MSI1 (Musashi RNA binding protein 1), Equus caballus

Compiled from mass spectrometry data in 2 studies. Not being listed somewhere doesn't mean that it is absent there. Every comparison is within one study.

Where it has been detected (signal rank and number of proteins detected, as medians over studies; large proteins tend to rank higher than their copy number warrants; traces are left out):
left ventricle [no. 960 of 2700 (1 study)]
right atrium [no. 1000 of 3000 (1 study)]
left atrium [no. 1000 of 2800 (2 studies, 880 to 1100)]